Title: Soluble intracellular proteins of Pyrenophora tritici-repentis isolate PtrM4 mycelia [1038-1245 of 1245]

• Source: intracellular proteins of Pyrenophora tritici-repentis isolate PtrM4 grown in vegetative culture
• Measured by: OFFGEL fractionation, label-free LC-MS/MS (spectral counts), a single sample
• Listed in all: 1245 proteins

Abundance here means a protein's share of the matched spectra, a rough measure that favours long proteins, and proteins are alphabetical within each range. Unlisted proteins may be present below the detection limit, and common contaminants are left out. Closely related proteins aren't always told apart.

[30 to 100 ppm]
Pyrenophora tritici-repentis hypothetical protein (209 aa) (PTRT_00006); Pyrenophora tritici-repentis protein phosphatase family protein (816 aa) (PTRT_00023); Pyrenophora tritici-repentis phytanoyl-CoA dioxygenase family protein (330 aa) (PTRT_00111); Pyrenophora tritici-repentis Arp2/3 complex subunit (185 aa) (PTRT_00163); Pyrenophora tritici-repentis hypothetical protein (165 aa) (PTRT_00184); Pyrenophora tritici-repentis cysteine dioxygenase (209 aa) (PTRT_00240); Pyrenophora tritici-repentis conserved hypothetical protein (158 aa) (PTRT_00254); Pyrenophora tritici-repentis dienelactone hydrolase family protein (245 aa) (PTRT_00264); Pyrenophora tritici-repentis long-chain-fatty-acid-CoA ligase (589 aa) (PTRT_00274); Pyrenophora tritici-repentis conserved hypothetical protein (233 aa) (PTRT_00287); Pyrenophora tritici-repentis conserved hypothetical protein (462 aa) (PTRT_00366); Pyrenophora tritici-repentis conserved hypothetical protein (620 aa) (PTRT_00415).
Pyrenophora tritici-repentis vacuolar ATP synthase subunit H (488 aa) (PTRT_00437); Pyrenophora tritici-repentis mitochondrial import inner membrane translocase subunit precursor (484 aa) (PTRT_00532); Pyrenophora tritici-repentis haloacid dehalogenase-like hydrolase (244 aa) (PTRT_00544); Pyrenophora tritici-repentis hypothetical protein (228 aa) (PTRT_00545); Pyrenophora tritici-repentis conserved hypothetical protein (593 aa) (PTRT_00597); Pyrenophora tritici-repentis ubiquitin fusion degradation protein (358 aa) (PTRT_00599); Pyrenophora tritici-repentis conserved hypothetical protein (623 aa) (PTRT_00667); Pyrenophora tritici-repentis conserved hypothetical protein (457 aa) (PTRT_00668); Pyrenophora tritici-repentis conserved hypothetical protein (563 aa) (PTRT_00701); Pyrenophora tritici-repentis oxidoreductase domain containing protein (248 aa) (PTRT_00741); Pyrenophora tritici-repentis small glutamine-rich tetratricopeptide repeat-containing protein A (376 aa) (PTRT_00744); Pyrenophora tritici-repentis cytosolic Cu/Zn superoxide dismutase (246 aa) (PTRT_00787).
Pyrenophora tritici-repentis tubulin beta chain (448 aa) (PTRT_00847); Pyrenophora tritici-repentis conserved hypothetical protein (348 aa) (PTRT_00885); Pyrenophora tritici-repentis glucan 1,3-beta-glucosidase precursor (306 aa) (PTRT_00900); Pyrenophora tritici-repentis conserved hypothetical protein (354 aa) (PTRT_00960); Pyrenophora tritici-repentis nucleoside-triphosphatase (188 aa) (PTRT_01002); Pyrenophora tritici-repentis conserved hypothetical protein (151 aa) (PTRT_01105); Pyrenophora tritici-repentis venom protein 2 precursor (454 aa) (PTRT_01202); Pyrenophora tritici-repentis extragenic suppressor of kinetochore protein 1 (977 aa) (PTRT_01424); Pyrenophora tritici-repentis ATP-dependent rRNA helicase spb4 (642 aa) (PTRT_01466); Pyrenophora tritici-repentis ubiquitin-conjugating enzyme E2 15 (170 aa) (PTRT_01468); Pyrenophora tritici-repentis 2-deoxy-D-gluconate 3-dehydrogenase (301 aa) (PTRT_01506); Pyrenophora tritici-repentis phenazine biosynthesis PhzC/PhzF protein (319 aa) (PTRT_01974).
Pyrenophora tritici-repentis tyrosyl-tRNA synthetase (454 aa) (PTRT_02003); Pyrenophora tritici-repentis transcription initiation factor TFIID subunit 12 (644 aa) (PTRT_02008); Pyrenophora tritici-repentis proteasome subunit beta type-5 precursor (284 aa) (PTRT_02017); Pyrenophora tritici-repentis hypothetical protein (9694 aa) (PTRT_02062); Pyrenophora tritici-repentis hypothetical protein (806 aa) (PTRT_02066); Pyrenophora tritici-repentis zinc/iron transporter protein (486 aa) (PTRT_02096); Pyrenophora tritici-repentis conserved hypothetical protein (325 aa) (PTRT_02145); Pyrenophora tritici-repentis mitosis protein dim1 (144 aa) (PTRT_02512); Pyrenophora tritici-repentis CCR4-NOT transcription complex (632 aa) (PTRT_02529); Pyrenophora tritici-repentis hypothetical protein (192 aa) (PTRT_02537); Pyrenophora tritici-repentis mitogen-activated protein kinase 11 (393 aa) (PTRT_02565); Pyrenophora tritici-repentis nucleolar protein 5A (572 aa) (PTRT_02571).
Pyrenophora tritici-repentis 2,5-diketo-D-gluconic acid reductase A (294 aa) (PTRT_02872); Pyrenophora tritici-repentis polyA nuclease (1413 aa) (PTRT_02900); Pyrenophora tritici-repentis succinate dehydrogenase iron-sulfur subunit, mitochondrial precursor (307 aa) (PTRT_02926); Pyrenophora tritici-repentis lipase precursor (392 aa) (PTRT_02986); Pyrenophora tritici-repentis conserved hypothetical protein (282 aa) (PTRT_03017); Pyrenophora tritici-repentis nudix hydrolase 1 (146 aa) (PTRT_03023); Pyrenophora tritici-repentis chitin binding protein (495 aa) (PTRT_03061); Pyrenophora tritici-repentis conserved hypothetical protein (118 aa) (PTRT_03124); Pyrenophora tritici-repentis dynein heavy chain (4326 aa) (PTRT_03132); Pyrenophora tritici-repentis conserved hypothetical protein (179 aa) (PTRT_03171); Pyrenophora tritici-repentis variant surface antigen E precursor (629 aa) (PTRT_03204); Pyrenophora tritici-repentis histone H2A (135 aa) (PTRT_03280).
Pyrenophora tritici-repentis conserved hypothetical protein (899 aa) (PTRT_03305); Pyrenophora tritici-repentis conserved hypothetical protein (143 aa) (PTRT_03362); Pyrenophora tritici-repentis predicted protein (485 aa) (PTRT_03397); Pyrenophora tritici-repentis serine/threonine-protein phosphatase PP2A catalytic subunit (477 aa) (PTRT_03620); Pyrenophora tritici-repentis candidapepsin-4 precursor (481 aa) (PTRT_03637); Pyrenophora tritici-repentis beta-1,3-exoglucanase (858 aa) (PTRT_03714); Pyrenophora tritici-repentis polyadenylate-binding protein 2 (Poly(A)-binding protein 2) (208 aa) (PTRT_03828); Pyrenophora tritici-repentis WD repeat containing protein 61 (333 aa) (PTRT_03834); Pyrenophora tritici-repentis N-acetyltransferase complex ARD1 subunit (220 aa) (PTRT_03857); Pyrenophora tritici-repentis cytosolic iron-sulfur protein assembly protein 1 (432 aa) (PTRT_03875); Pyrenophora tritici-repentis NADH oxidase (450 aa) (PTRT_03962); Pyrenophora tritici-repentis short chain dehydrogenase/reductase (295 aa) (PTRT_04067).
Pyrenophora tritici-repentis NADP-specific glutamate dehydrogenase (449 aa) (PTRT_04082); Pyrenophora tritici-repentis retrograde transporter (201 aa) (PTRT_04139); Pyrenophora tritici-repentis E3 ubiquitin-protein ligase NEDD4 (818 aa) (PTRT_04214); Pyrenophora tritici-repentis aconitate hydratase, mitochondrial precursor (759 aa) (PTRT_04404); Pyrenophora tritici-repentis NIMA-interacting protein TinC (982 aa) (PTRT_04491); Pyrenophora tritici-repentis vacuolar ATPase (114 aa) (PTRT_04548); Pyrenophora tritici-repentis mandelate racemase/muconate lactonizing enzyme family protein (431 aa) (PTRT_04630); Pyrenophora tritici-repentis sorbitol dehydrogenase (370 aa) (PTRT_04786); Pyrenophora tritici-repentis palmitoyl-protein thioesterase 1 precursor (328 aa) (PTRT_05077); Pyrenophora tritici-repentis 2-dehydropantoate 2-reductase (340 aa) (PTRT_05194); Pyrenophora tritici-repentis acetyltransferase (176 aa) (PTRT_05287); Pyrenophora tritici-repentis acetylornithine aminotransferase, mitochondrial precursor (485 aa) (PTRT_05313).
Pyrenophora tritici-repentis hypothetical protein (152 aa) (PTRT_05320); Pyrenophora tritici-repentis N-carbamoyl-L-amino acid hydrolase (504 aa) (PTRT_05362); Pyrenophora tritici-repentis integral membrane protein (Ptm1) (552 aa) (PTRT_05555); Pyrenophora tritici-repentis conserved hypothetical protein (273 aa) (PTRT_05560); Pyrenophora tritici-repentis conserved hypothetical protein (213 aa) (PTRT_05705); Pyrenophora tritici-repentis Rho-GTPase-activating protein 5 (1016 aa) (PTRT_05747); Pyrenophora tritici-repentis conserved hypothetical protein (98 aa) (PTRT_05805); Pyrenophora tritici-repentis conserved hypothetical protein (595 aa) (PTRT_05821); Pyrenophora tritici-repentis glycine cleavage system H protein, mitochondrial precursor (173 aa) (PTRT_05942); Pyrenophora tritici-repentis phenol 2-monooxygenase (617 aa) (PTRT_05978); Pyrenophora tritici-repentis mRNA turnover protein 4 (236 aa) (PTRT_06003); Pyrenophora tritici-repentis predicted protein (239 aa) (PTRT_06028).
Pyrenophora tritici-repentis vesicle transport v-snare protein (227 aa) (PTRT_06063); Pyrenophora tritici-repentis mannose-6-phosphate isomerase (408 aa) (PTRT_06086); Pyrenophora tritici-repentis peptidyl-prolyl cis-trans isomerase (167 aa) (PTRT_06107); Pyrenophora tritici-repentis conserved hypothetical protein (150 aa) (PTRT_06160); Pyrenophora tritici-repentis hypothetical protein (769 aa) (PTRT_06187); Pyrenophora tritici-repentis stress responsive A/B barrel domain containing protein (111 aa) (PTRT_06191); Pyrenophora tritici-repentis conserved hypothetical protein (246 aa) (PTRT_06290); Pyrenophora tritici-repentis 1,3-beta-glucanosyltransferase gel4 precursor (536 aa) (PTRT_06313); Pyrenophora tritici-repentis RING finger domain containing protein (778 aa) (PTRT_06363); Pyrenophora tritici-repentis conserved hypothetical protein (602 aa) (PTRT_06778); Pyrenophora tritici-repentis BSD domain containing protein (456 aa) (PTRT_06807); Pyrenophora tritici-repentis bifunctional protein folC (511 aa) (PTRT_06922).
Pyrenophora tritici-repentis predicted protein (1434 aa) (PTRT_06937); Pyrenophora tritici-repentis choline dehydrogenase (608 aa) (PTRT_06939); Pyrenophora tritici-repentis predicted protein (1119 aa) (PTRT_07022); Pyrenophora tritici-repentis conserved hypothetical protein (130 aa) (PTRT_07044); Pyrenophora tritici-repentis tripeptidyl-peptidase 1 precursor (610 aa) (PTRT_07068); Pyrenophora tritici-repentis galactoside O-acetyltransferase (233 aa) (PTRT_07108); Pyrenophora tritici-repentis fumarylacetoacetate hydrolase family protein (248 aa) (PTRT_07284); Pyrenophora tritici-repentis methionine aminopeptidase 1A (406 aa) (PTRT_07298); Pyrenophora tritici-repentis cell division control protein 42 precursor (202 aa) (PTRT_07374); Pyrenophora tritici-repentis nicotinate phosphoribosyltransferase (491 aa) (PTRT_07435); Pyrenophora tritici-repentis valyl-tRNA synthetase (1095 aa) (PTRT_07615); Pyrenophora tritici-repentis 3-hydroxyanthranilate 3,4-dioxygenase (184 aa) (PTRT_07651).
Pyrenophora tritici-repentis conserved hypothetical protein (531 aa) (PTRT_07728); Pyrenophora tritici-repentis carboxymethylenebutenolidase (434 aa) (PTRT_07807); Pyrenophora tritici-repentis conserved hypothetical protein (198 aa) (PTRT_07871); Pyrenophora tritici-repentis conserved hypothetical protein (57 aa) (PTRT_07874); Pyrenophora tritici-repentis serine/threonine kinase 16 (416 aa) (PTRT_07878); Pyrenophora tritici-repentis conserved hypothetical protein (1232 aa) (PTRT_07880); Pyrenophora tritici-repentis conserved hypothetical protein (94 aa) (PTRT_07896); Pyrenophora tritici-repentis hypothetical protein (85 aa) (PTRT_07949); Pyrenophora tritici-repentis trans-aconitate 2-methyltransferase (329 aa) (PTRT_08015); Pyrenophora tritici-repentis bifunctional protein folD (327 aa) (PTRT_08077); Pyrenophora tritici-repentis signal sequence binding protein (1492 aa) (PTRT_08108); Pyrenophora tritici-repentis ribonuclease T2 precursor (327 aa) (PTRT_08122).
Pyrenophora tritici-repentis hypothetical protein (559 aa) (PTRT_08175); Pyrenophora tritici-repentis uricase (301 aa) (PTRT_08180); Pyrenophora tritici-repentis 3-oxoacyl-(acyl-carrier-protein) reductase (291 aa) (PTRT_08185); Pyrenophora tritici-repentis hypothetical protein (167 aa) (PTRT_08266); Pyrenophora tritici-repentis receptor expression-enhancing protein 2 (353 aa) (PTRT_08345); Pyrenophora tritici-repentis ADP-ribosylation factor 1 (183 aa) (PTRT_08360); Pyrenophora tritici-repentis hypothetical protein (536 aa) (PTRT_08366); Pyrenophora tritici-repentis ribulokinase (601 aa) (PTRT_08461); Pyrenophora tritici-repentis glycine dehydrogenase (1078 aa) (PTRT_08494); Pyrenophora tritici-repentis enoyl-CoA hydratase, mitochondrial precursor (290 aa) (PTRT_08535); Pyrenophora tritici-repentis stress response protein Rds1 (507 aa) (PTRT_08551); Pyrenophora tritici-repentis biotin-[acetyl-CoA-carboxylaseligase (601 aa) (PTRT_08563).
Pyrenophora tritici-repentis non-histone chromosomal protein 6 (107 aa) (PTRT_08584); Pyrenophora tritici-repentis conserved hypothetical protein (416 aa) (PTRT_08601); Pyrenophora tritici-repentis conserved hypothetical protein (240 aa) (PTRT_08602); Pyrenophora tritici-repentis leucine zipper protein 1 (1156 aa) (PTRT_08647); Pyrenophora tritici-repentis myosin light chain kinase (552 aa) (PTRT_08692); Pyrenophora tritici-repentis MYB and HSA domain containing protein (1457 aa) (PTRT_08751); Pyrenophora tritici-repentis hypothetical protein (219 aa) (PTRT_08844); Pyrenophora tritici-repentis ubiquitin-like modifier SUMO (98 aa) (PTRT_08907); Pyrenophora tritici-repentis hypothetical protein (548 aa) (PTRT_08931); Pyrenophora tritici-repentis mRNA cleavage and polyadenylation factor IA/II complex (464 aa) (PTRT_08932); Pyrenophora tritici-repentis ubiquitin carboxyl-terminal hydrolase isozyme L1 (128 aa) (PTRT_08957); Pyrenophora tritici-repentis conserved hypothetical protein (277 aa) (PTRT_09051).
Pyrenophora tritici-repentis predicted protein (318 aa) (PTRT_09063); Pyrenophora tritici-repentis conserved hypothetical protein (278 aa) (PTRT_09106); Pyrenophora tritici-repentis 26S proteasome regulatory subunit RPN1 (457 aa) (PTRT_09188); Pyrenophora tritici-repentis phosphoribosylglycinamide formyltransferase (216 aa) (PTRT_09272); Pyrenophora tritici-repentis isochorismatase domain-containing protein 2A, mitochondrial precursor (233 aa) (PTRT_09276); Pyrenophora tritici-repentis conserved hypothetical protein (440 aa) (PTRT_09353); Pyrenophora tritici-repentis sorbitol dehydrogenase (411 aa) (PTRT_09377); Pyrenophora tritici-repentis dihydroxy-acid dehydratase (602 aa) (PTRT_09402); Pyrenophora tritici-repentis hypothetical protein (256 aa) (PTRT_09406); Pyrenophora tritici-repentis retromer complex subunit Vps17 (600 aa) (PTRT_09674); Pyrenophora tritici-repentis 54S ribosomal protein L12, mitochondrial precursor (184 aa) (PTRT_09718); Pyrenophora tritici-repentis coatomer subunit epsilon (298 aa) (PTRT_09834).
Pyrenophora tritici-repentis glutamate-cysteine ligase (747 aa) (PTRT_09891); Pyrenophora tritici-repentis DNA-binding protein SMUBP-2 (1080 aa) (PTRT_09911); Pyrenophora tritici-repentis conserved hypothetical protein (607 aa) (PTRT_09963); Pyrenophora tritici-repentis hypothetical protein (127 aa) (PTRT_10037); Pyrenophora tritici-repentis cellobiose dehydrogenase (480 aa) (PTRT_10162); Pyrenophora tritici-repentis pre-mRNA-splicing factor rse1 (1248 aa) (PTRT_10185); Pyrenophora tritici-repentis conserved hypothetical protein (1654 aa) (PTRT_10208); Pyrenophora tritici-repentis conserved hypothetical protein (175 aa) (PTRT_10245); Pyrenophora tritici-repentis alpha-L-arabinofuranosidase II (367 aa) (PTRT_10312); Pyrenophora tritici-repentis conserved hypothetical protein (638 aa) (PTRT_10331); Pyrenophora tritici-repentis importin subunit beta-1 (873 aa) (PTRT_10354); Pyrenophora tritici-repentis hypothetical protein (1173 aa) (PTRT_10379).
Pyrenophora tritici-repentis F1-ATP synthase assembly protein (366 aa) (PTRT_10518); Pyrenophora tritici-repentis glutamate decarboxylase (590 aa) (PTRT_10535); Pyrenophora tritici-repentis bile acid 7-dehydroxylase 1/3 (287 aa) (PTRT_10539); Pyrenophora tritici-repentis RING-6 protein (309 aa) (PTRT_10615); Pyrenophora tritici-repentis cytochrome c oxidase polypeptide IV, mitochondrial precursor (230 aa) (PTRT_10686); Pyrenophora tritici-repentis conserved hypothetical protein (511 aa) (PTRT_10741); Pyrenophora tritici-repentis ferrochelatase, mitochondrial precursor (430 aa) (PTRT_10774); Pyrenophora tritici-repentis calmodulin (114 aa) (PTRT_10800); Pyrenophora tritici-repentis 5'-3' exoribonuclease 2 (1392 aa) (PTRT_10866); Pyrenophora tritici-repentis peptidase S41 family protein (782 aa) (PTRT_10953); Pyrenophora tritici-repentis conserved hypothetical protein (567 aa) (PTRT_11059); Pyrenophora tritici-repentis NOT2 family protein (484 aa) (PTRT_11096).
Pyrenophora tritici-repentis conserved hypothetical protein (181 aa) (PTRT_11098); Pyrenophora tritici-repentis conserved hypothetical protein (792 aa) (PTRT_11107); Pyrenophora tritici-repentis conserved hypothetical protein (385 aa) (PTRT_11188); Pyrenophora tritici-repentis conserved hypothetical protein (992 aa) (PTRT_11193); Pyrenophora tritici-repentis predicted protein (563 aa) (PTRT_11202); Pyrenophora tritici-repentis serine/threonine-protein kinase YPK2/YKR2 (624 aa) (PTRT_11237); Pyrenophora tritici-repentis Xaa-Pro dipeptidase (464 aa) (PTRT_11262); Pyrenophora tritici-repentis orotate phosphoribosyltransferase (234 aa) (PTRT_11293); Pyrenophora tritici-repentis methylenetetrahydrofolate reductase 2 (647 aa) (PTRT_11311); Pyrenophora tritici-repentis conserved hypothetical protein (141 aa) (PTRT_11364); Pyrenophora tritici-repentis THO complex subunit 3 (514 aa) (PTRT_11391); Pyrenophora tritici-repentis hypothetical protein (221 aa) (PTRT_11475).
Pyrenophora tritici-repentis beta-hexosaminidase beta chain precursor (536 aa) (PTRT_11481); Pyrenophora tritici-repentis conserved hypothetical protein (92 aa) (PTRT_11608); Pyrenophora tritici-repentis uroporphyrinogen-III synthase (323 aa) (PTRT_11627); Pyrenophora tritici-repentis hypothetical protein (667 aa) (PTRT_11991).